== Cyclic ADP-ribose ==

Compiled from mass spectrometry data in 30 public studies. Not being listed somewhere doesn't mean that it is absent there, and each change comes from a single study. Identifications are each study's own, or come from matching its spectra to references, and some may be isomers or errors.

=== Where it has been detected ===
• liver (Mus musculus) [4 studies]
• heart (Mus musculus) [2 studies]
• CD8+ T cells (Mus musculus) [2 studies]
• L1 larva (Caenorhabditis elegans) [1 study]
• larva (Danio rerio) [1 study]
• HT-29 cells (Homo sapiens) [1 study]
• breast milk (Homo sapiens) [1 study]
• HK-2 cells (Homo sapiens) [1 study]
• 786-O cells (Homo sapiens) [1 study]
• 786-M1A cells (Homo sapiens) [1 study]
• 786-M2A cells (Homo sapiens) [1 study]
• HOG cells (Homo sapiens) [1 study]
• left ventricle (Homo sapiens) [1 study]
• A549 cells (Homo sapiens) [1 study]
• A549 cells (Homo sapiens with Rickettsia parkeri) [1 study]
• skin-derived cells (Homo sapiens) [1 study]
• lymphoblastoid cells (Homo sapiens) [1 study]
• clear cell renal cell carcinoma (Homo sapiens) [1 study]
• kidney (Homo sapiens) [1 study]
• glioma stem cells (Homo sapiens) [1 study]
• blood plasma (Mus musculus) [1 study]
• CD4+ T cells (Mus musculus) [1 study]
• intestinal epithelial cells (Mus musculus) [1 study]
• Fh1fl/fl cells (Mus musculus) [1 study]
• Fh1-/- cells (Mus musculus) [1 study]
• kidney epithelial cells (Mus musculus) [1 study]
• kidney (Mus musculus) [1 study]
• lung (Mus musculus) [1 study]
• stomach contents (Mus musculus) [1 study]
• proximal small intestine contents (Mus musculus) [1 study]
• mid small intestine contents (Mus musculus) [1 study]
• distal small intestine contents (Mus musculus) [1 study]
• Pfa1 cells (Mus musculus) [1 study]
• feces (Mus musculus) [1 study]
• small cell lung cancer cells (Mus musculus) [1 study]
• colon (Mus musculus) [1 study]
• adult female worms (Schistosoma mansoni) [1 study]
• flag leaf (Triticum aestivum) [1 study]
• cultured cells (Trypanosoma brucei brucei) [1 study]
• dental plaque (microbial community with Homo sapiens) [1 study]

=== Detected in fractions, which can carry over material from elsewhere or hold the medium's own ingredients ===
• breast milk, fat fraction (Homo sapiens) [1 study]
• breast milk, skim fraction (Homo sapiens) [1 study]
• heart interstitial fluid, interstitial fluid (Mus musculus) [1 study]
• kidney interstitial fluid, interstitial fluid (Mus musculus) [1 study]
• liver interstitial fluid, interstitial fluid (Mus musculus) [1 study]
• lung interstitial fluid, interstitial fluid (Mus musculus) [1 study]

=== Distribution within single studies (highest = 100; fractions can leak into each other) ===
• Mus musculus: kidney 100, heart 96, liver 74, lung 12
• Mus musculus: liver interstitial fluid interstitial fluid 100, heart interstitial fluid interstitial fluid 65, kidney interstitial fluid interstitial fluid 36, lung interstitial fluid interstitial fluid 28

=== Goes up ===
• intestinal epithelium-specific TIGAR knockout vs wild type, both with DSS, in colon tissue of TIGAR-floxed mice: 1.5-fold (n=3)
• high-cellulose purified diet with 8% inulin vs low-fiber purified diet, both with anti-PD-1, in feces of female C57BL/6J mice bearing subcutaneous tumors: 4-fold (n=6)
• BAY 2402234 vs DMSO, in empty-vector cells, in human HOG oligodendroglioma cells expressing empty vector: 1.6-fold (n=8)

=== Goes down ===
• G6pd knockout vs G6pd control, in activated splenic naive CD8+ T cells from male C57BL/6J mice, cultured with anti-CD3, anti-CD28 and IL-2 for 24 h: 57-fold (n=3)
• high-cellulose purified diet vs low-fiber purified diet, both with anti-PD-1, in feces of female C57BL/6J mice bearing subcutaneous tumors: 1.9-fold (n=6)
• amoxicillin vs vehicle, in luminal contents of the stomach of C57BL/6 mice: 9.9-fold (n=6)

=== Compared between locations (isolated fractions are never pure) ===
• lung vs heart, in Mus musculus: 7.8-fold lower (n=7)